# Small ribosomal subunit protein uS3m (Mrps24), Mus musculus [Q9CQV5]

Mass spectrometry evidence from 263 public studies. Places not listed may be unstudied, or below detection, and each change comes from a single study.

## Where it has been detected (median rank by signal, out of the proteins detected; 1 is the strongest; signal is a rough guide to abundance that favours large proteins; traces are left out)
- cancer-associated fibroblasts — rank 1200 of 5500 (1 study)
- spinal cord stem cell cultures — rank 1800 of 7700 (1 study)
- adipose tissue — rank 1700 of 6500 (1 study)
- brown adipose tissue — rank 1500 of 5300 (6 studies, 930 to 2000)
- intestinal epithelial cells — rank 1900 of 7300 (1 study)
- muscle stem cells — rank 2000 of 6900 (1 study)
- liver-recruited macrophages — rank 1700 of 4600 (1 study)
- immortalized bone marrow-derived macrophages — rank 1900 of 5700 (2 studies, 1700 to 2100)
- large intestine — rank 2200 of 7300 (1 study)
- gastric epithelial cells — rank 1800 of 4400 (1 study)
- Hepa 1-6 cells — rank 2100 of 6100 (2 studies, 1600 to 2700)
- J774A.1 cells — rank 2200 of 5900 (1 study)
- mini-oocytes — rank 2200 of 6000 (1 study)
- hepatocytes — rank 2400 of 7100 (2 studies, 1900 to 2900)
- CGR8 cells — rank 2200 of 6000 (1 study)
- right ventricle — rank 2000 of 4900 (3 studies, 2000 to 2700)
- hematopoietic progenitor cells — rank 2400 of 6600 (1 study)
- gonadal adipose tissue — rank 2300 of 6400 (1 study)
- heart — rank 2100 of 4800 (14 studies, middle half 1800 to 2400)
- jejunum — rank 2600 of 7600 (2 studies, 2400 to 2800)
- left ventricle — rank 2100 of 4900 (4 studies, 2000 to 3200)
- primary neurons — rank 2900 of 9200 (1 study)
- neuroblastoma tumor — rank 2800 of 8200 (2 studies, 2400 to 3200)
- soleus muscle — rank 2200 of 4900 (4 studies, 2100 to 2400)
- cardiomyocytes — rank 2400 of 5800 (2 studies, 1600 to 3200)
- primary hepatocytes — rank 2200 of 4900 (2 studies, 2100 to 2400)
- colon (Mus musculus with Citrobacter rodentium) — rank 2200 of 4700 (1 study)
- intestinal organoids — rank 2400 of 5300 (2 studies, 1900 to 2800)
- Y1 cells — rank 1900 of 3400 (1 study)
- embryonic stem cells — rank 2500 of 5700 (14 studies, middle half 2300 to 3100)
- heart left ventricle — rank 2100 of 4200 (1 study)
- LM3 cells — rank 2500 of 5800 (1 study)
- RAW264.7 cells — rank 2400 of 5300 (3 studies, 1900 to 2400)
- intestine — rank 2900 of 7600 (3 studies, 2800 to 5000)
- small intestine epithelium — rank 2300 of 4900 (1 study)
- cardiac outflow tract — rank 2600 of 6200 (1 study)
- kidney tubules — rank 2600 of 6100 (2 studies, 2300 to 3000)
- gonadal white adipocytes — rank 3000 of 7600 (1 study)
- skeletal muscle — rank 2300 of 4600 (5 studies, 2200 to 3100)
- stomach — rank 3000 of 7700 (3 studies, 1900 to 3700)
- BMA3.1A7 cells — rank 2600 of 5500 (1 study)
- gastrocnemius muscle — rank 2400 of 4700 (2 studies, 2300 to 2600)
- Hoxb8 progenitor cells — rank 2500 of 4800 (1 study)
- quadriceps muscle — rank 2400 of 4700 (2 studies, 2000 to 2800)
- mIMCD-3 cells — rank 2600 of 5100 (2 studies, 2100 to 3000)
- colon — rank 3200 of 8200 (4 studies, 2700 to 3900)
- CD4+ T cells — rank 3100 of 7100 (5 studies, 2700 to 4500)
- liver — rank 2800 of 5700 (40 studies, middle half 2200 to 3200)
- B16-F10 cells — rank 3200 of 7400 (1 study)
- ovary — rank 3300 of 7900 (1 study)
- embryonic fibroblasts — rank 3100 of 6700 (9 studies, middle half 2600 to 3500)
- splenic red pulp macrophages — rank 3000 of 6400 (1 study)
- NIH-3T3 cells — rank 3100 of 6800 (2 studies, 2300 to 3900)
- cortical neurons — rank 2800 of 5400 (2 studies, 2700 to 2800)
- primary myoblasts — rank 2700 of 5000 (2 studies, 1800 to 3600)
- retina — rank 3000 of 6100 (1 study)
- Neuro-2a cells — rank 3200 of 6900 (3 studies, 2400 to 3500)
- CD8+ T cells — rank 3100 of 6800 (9 studies, middle half 2900 to 3900)
- hippocampal neurons — rank 3300 of 7300 (2 studies, 3200 to 3400)
- colon epithelium (Mus musculus with Citrobacter rodentium) — rank 3100 of 6300 (1 study)
- kidney — rank 3000 of 5900 (17 studies, middle half 2500 to 3400)
- MIN6 cells — rank 2900 of 5600 (2 studies, 1900 to 3900)
- BV-2 cells — rank 3100 of 6200 (3 studies, 2700 to 3200)
- left atrium — rank 2900 of 5300 (2 studies, 2700 to 3100)
- subcutaneous adipose tissue — rank 3700 of 8700 (1 study)
- osteoclasts — rank 2400 of 3500 (1 study)
- fibroblasts — rank 2800 of 4800 (1 study)
- cultured hippocampal neurons — rank 2700 of 4400 (1 study)
- reprogrammed hepatocytes — rank 2600 of 3800 (1 study)
- right atrium — rank 3100 of 5500 (2 studies, 3000 to 3200)
- kidney glomerulus — rank 4000 of 8800 (1 study)
- C2C12 cells — rank 3300 of 6100 (2 studies, 3200 to 3400)
- kidney medullary cells — rank 2800 of 4200 (1 study)
- subcutaneous white adipose tissue — rank 3400 of 6100 (3 studies, 2300 to 4900)
- tenocytes — rank 3400 of 6200 (1 study)
- T-cell blasts — rank 2800 of 4100 (1 study)
- brain — rank 3600 of 6900 (11 studies, middle half 3300 to 4100)
- visceral adipose tissue — rank 4200 of 8700 (1 study)
- IMG microglial cells — rank 3900 of 7700 (2 studies, 3800 to 4100)
- brain endothelial cells — rank 3800 of 7200 (1 study)
- testis — rank 4100 of 8400 (3 studies, 3700 to 5100)
- colon epithelial cells — rank 3700 of 6800 (3 studies, 2300 to 3800)
- glomerulus — rank 3900 of 7200 (2 studies, 3800 to 4000)
- spleen — rank 4200 of 8200 (6 studies, 2900 to 5300)
- blood progenitor cells — rank 4200 of 8300 (1 study)
- retinal progenitor cells — rank 3200 of 4700 (1 study)
- Ba/F3 cells — rank 3400 of 5300 (2 studies, 2900 to 3900)
- lymph node T cells — rank 3900 of 7000 (1 study)
- bone marrow — rank 4100 of 7600 (2 studies, 2300 to 5900)
- diaphragm — rank 3700 of 6100 (1 study)
- Paneth cells — rank 3200 of 4600 (1 study)
- cerebral cortex — rank 4000 of 7000 (3 studies, 3000 to 4400)
- T cells — rank 3900 of 6800 (2 studies, 3200 to 4600)
- epididymal white adipose tissue — rank 3900 of 6700 (2 studies, 3800 to 4100)
- pluripotent stem cells — rank 4100 of 7000 (1 study)
- gastruloids — rank 3600 of 5500 (1 study)
- LLC cells — rank 3700 of 5500 (1 study)
- spinal cord macrophages — rank 4600 of 8400 (1 study)
- somites — rank 4400 of 7500 (1 study)
- spinal cord neural stem cells — rank 3700 of 5400 (1 study)
- cytotoxic T cells — rank 4200 of 6700 (4 studies, 3800 to 4400)
- AML cells — rank 3800 of 5600 (1 study)
- ML-1 cells — rank 4300 of 7000 (1 study)
- small intestine — rank 4300 of 6900 (1 study)
- pancreas — rank 4500 of 7400 (2 studies, 4200 to 4700)
- lung — rank 4700 of 8200 (4 studies, 3300 to 5700)
- round spermatids — rank 4400 of 7000 (1 study)
- γδT17 cells — rank 4100 of 6100 (1 study)
- hepatoma cells — rank 4900 of 8600 (1 study)
- spermatogonia — rank 4500 of 7300 (1 study)
- MutuDC cells — rank 4300 of 6400 (1 study)
- thalamus — rank 5000 of 8800 (1 study)
- pancreatic cancer cells — rank 4600 of 7100 (1 study)
- dorsal root ganglion — rank 5100 of 8800 (2 studies)
- hippocampus — rank 4500 of 6700 (7 studies, 2700 to 4600)
- anterior presomitic mesoderm — rank 4700 of 7500 (1 study)
- Th2 cells — rank 4700 of 7100 (1 study)
- activated B cells — rank 4900 of 7800 (2 studies)
- bone marrow inflammatory monocytes — rank 4600 of 6700 (1 study)
- posterior presomitic mesoderm — rank 4900 of 7400 (1 study)
- cultured microglia — rank 4900 of 7000 (1 study)
- B cells — rank 5100 of 7500 (1 study)
- forebrain — rank 5300 of 7600 (1 study)
- glomeruli — rank 6700 of 9700 (1 study)

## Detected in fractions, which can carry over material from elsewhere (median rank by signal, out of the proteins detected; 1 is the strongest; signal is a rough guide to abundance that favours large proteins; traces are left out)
- hepatic stellate cells, membranes — rank 600 of 3900 (1 study)
- mesothelial cells, membranes — rank 890 of 6000 (1 study)
- small intestinal epithelial cells, membranes — rank 950 of 6400 (1 study)
- brown adipocytes, mitochondria — rank 750 of 3200 (1 study)
- heart, mitochondria — rank 810 of 3000 (1 study)
- embryonic stem cells, nucleus — rank 1700 of 6700 (1 study)
- bone marrow, membranes — rank 2300 of 8900 (1 study)

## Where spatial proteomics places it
- mitochondrion — cortical neurons, primary neurons, liver, E14TG2a cells

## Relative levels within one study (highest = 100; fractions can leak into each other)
- right ventricle 100, left ventricle 81, right atrium 42, left atrium 41
- kidney 100, thymus 9, lung 8, spleen 5
- blastocyst 100, morula 61, late 2-cell embryo 29, 8-cell embryo 27, down to 4-cell embryo 24
- BV-2 cells 100, cultured microglia 11, microglia 8
- kidney 100, liver 86, brain 43
- heart 100, kidney 80, stomach 80, large intestine 63, down to small intestine 33
- fractions of 4T1 cells: motile vesicles 100, blebbisomes 60, small extracellular vesicles 21, 2800 g pellet 12, down to large extracellular vesicles 5

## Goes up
- primary B cells from mouse lymph nodes; activated vs naive: 2.8× (n=3)
- CD19+ B cells sorted from lymph nodes of adult C57BL/6 mice; LPS and IL-4 (24 h) vs naive: 2.7× (n=3)
- B cells purified from lymph nodes of adult C57BL/6 mice; anti-CD40 (40 h) vs naive: 1.5× (n=3)
- B cells purified from lymph nodes of adult C57BL/6 mice; anti-CD40 + IL-4 (40 h) vs naive: 2× (n=3)
- B cells purified from lymph nodes of adult C57BL/6 mice; anti-IgM (40 h) vs naive: 2.8× (n=3)
- B cells purified from lymph nodes of adult C57BL/6 mice; anti-IgM + anti-CD40 (40 h) vs naive: 3× (n=3); this study has 2 more such comparisons
- brown adipose tissue of adult male C57BL/6J mice; diet-induced obesity (high-fat diet) vs normal chow control: 5.4× (n=6)
- primary CD4+ T cells from mice transduced with an empty vector; CD3/CD28 activation for 24 h vs non-stimulated, empty vector: 1.6× (n=4)
- primary CD4+ T cells from mice transduced with an empty vector; CD3/CD28 activation for 48 h vs non-stimulated, empty vector: 1.9× (n=4)
- CD8+ T cells from wild-type mice; CD3/CD28 stimulation for 48 h vs not stimulated, Foxk1 knockout: 3× (n=4)
- mouse embryonic fibroblasts and early iPSC colonies during reprogramming with Yamanaka factors; CYLD-deficient vs wild-type, day 4 of reprogramming: 1.5× (n=3)
- immortalized mouse embryonic fibroblasts; Lonp1 siRNA knockdown (48 h) vs non-targeting siRNA: 2.3× (n=3)
- immortalized mouse embryonic fibroblasts; Clpp knockout plus Lonp1 knockdown vs control: 1.7× (n=3)
- gastrocnemius muscle of adult male mice; COX10 knockout vs wild type: 2.3× (n=3)
- Percoll-purified mitochondria from hearts of mice; Mterf4 knockout vs control: 2.5× (n=4)
- Percoll-purified mitochondria from hearts of mice; Lrpprc knockout vs control: 2.2× (n=3)
- Percoll-purified mitochondria from hearts of mice; Lrpprc knockout vs control at 7 weeks of age: 2.4× (n=4)
- kidney of C57BL/6J mice; 4 weeks vs 1 week of age: 1.6× (n=10)
- liver of female Lal-/- (lysosomal acid lipase-deficient) mice; lanifibranor (30 mg/kg, 21 days) vs vehicle: 3.1× (n=4)
- liver of mice; liver-specific Lonp1 knockout vs wild type: 2.4× (n=3)
- CD11b-positive microglia isolated from cerebrum of mice; APP NL-G-F knock-in vs wild type, 12 months old: 2.4× (n=3)
- oocyte-like cells (mini-oocytes) induced in culture from mouse embryonic stem cells vs fully grown oocytes collected from ovaries of mice; 4F mini-oocytes (day 21) vs in vivo fully grown oocytes: 5.1× (n=3)
- oocyte-like cells (mini-oocytes) induced in culture from mouse embryonic stem cells vs fully grown oocytes collected from ovaries of mice; 8F mini-oocytes (day 21) vs in vivo fully grown oocytes: 4.1× (n=3)
- primary hepatocytes isolated from liver of adult male C57BL/6NTac mice and 2D-cultured vs liver of adult male C57BL/6NTac mice; 24 h 2D culture of primary hepatocytes vs whole liver: quantified only in Cultured 24 h (n=8)
- sorted male germ cells from mouse testis; zygotene vs leptotene spermatocytes: 1.9× (n=3)
- sorted male germ cells from mouse testis; early diplotene vs late pachytene spermatocytes: 1.9× (n=3)
- subcutaneous white adipose tissue of male C57BL/6J mice; cold (5 °C) vs thermoneutral (30 °C), 3 weeks: 3.7× (n=5)

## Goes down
- mouse CD8 T cells activated and expanded in culture for 8 days; SGC-0946 vs DMSO: 1.6× (n=4)
- in vitro activated cytotoxic T lymphocytes from mouse, maintained in IL-2; Usp30 knockout vs wild type, IL-2 maintained: 5.4× (n=4)
- in vitro activated cytotoxic T lymphocytes from mouse, maintained in IL-2; Usp30 knockout vs wild type, both restimulated with anti-CD3 for 4.5 h: 5.6× (n=4)
- in vitro activated cytotoxic T lymphocytes from mouse, maintained in IL-2; Usp30 knockout vs wild type, both restimulated with anti-CD3 for 4.5 h plus cycloheximide: 5.9× (n=4)
- mouse E14Tg2a embryonic stem cells; epiblast-like stem cells (72 h) vs 2iL ground state: 1.7× (n=3)
- mouse E14Tg2a embryonic stem cells; 2iL to serum/LIF for 3 days vs 2iL: 2.3× (n=3)
- ultrapure mitochondria isolated from hearts of 17-week-old mice; Ssbp1 knockout vs control: 1.4× (n=5)
- heart tissue of mice; heterozygous Chchd10 mutant knock-in vs wild type: 1.7× (n=4)
- Percoll-purified mitochondria from hearts of mice; Twnk knockout vs control: quantified only in Twnk control (n=3)
- liver tissue of adult male C57BL/6N mice on a chow diet; IMT vs vehicle, both on a chow diet: 5.4× (n=3)
- liver tissue of adult male C57BL/6N mice on a high-fat diet; IMT vs vehicle, both on a high-fat diet: 2.6× (n=3)
- ultrapure mitochondria isolated from liver of adult male C57BL/6N mice on a chow diet; IMT vs vehicle, both on a chow diet: 3.8× (n=3)
- ultrapure mitochondria isolated from liver of adult male C57BL/6N mice on a high-fat diet; IMT vs vehicle, both on a high-fat diet: 6.3× (n=3)
- cultured primary mouse mast cells; IgE and IL-4 vs untreated: 1.8× (n=4)
- cultured primary mouse mast cells; IL-4 and IL-33 vs untreated: 1.8× (n=4)
- SILAC heavy-labelled mouse MIN6 insulinoma cells; lean-mouse adipocyte EVs (ultracentrifugation) vs vehicle: 1.6× (n=4)
- SILAC heavy-labelled mouse MIN6 insulinoma cells; obese-mouse adipocyte EVs (ultracentrifugation) vs vehicle: 1.8× (n=4)
- right ventricle of mice; Pkp2 conditional knockout vs control: 1.6× (n=5)
- skeletal muscle of C57BL/6N mice; CAG-TFAM overexpression vs control: 4× (n=4)
- sorted male germ cells from mouse testis; early pachytene vs zygotene spermatocytes: 2.7× (n=3)

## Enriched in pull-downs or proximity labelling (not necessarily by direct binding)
- streptavidin pull-downs of TurboID-biotinylated proteins from hippocampus-cortex of adult C57BL/6J mice expressing TurboID in neurons after 5 days of biotin in drinking water; BIN1 isoform 1-TurboID vs cytosolic TurboID proximity labeling: 3× (n=9)
- antibody-guided proximity-labeling pull-downs from mouse RAW264.7 macrophage cells; SSBP1 antibody vs PABPC1 antibody: 2.9× (n=3)

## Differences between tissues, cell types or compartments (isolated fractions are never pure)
- extracellular vesicles from mouse 4T1 breast cancer cells; MoVes vs small EVs: 5.3× higher (n=3)
- extracellular vesicles from mouse 4T1 breast cancer cells; MoVes vs large EVs: 19× higher (n=3)
- Mus musculus; kidney vs brain: 2.3× higher (n=2)
- heart tissue of mice; left atrium vs left ventricle: 2× lower (n=3)
- Mus musculus; liver vs brain: 2× higher (n=2)
- Mus musculus; lung vs kidney: 8.7× lower (n=3)
- heart tissue of mice; right atrium vs right ventricle: 2.2× lower (n=3)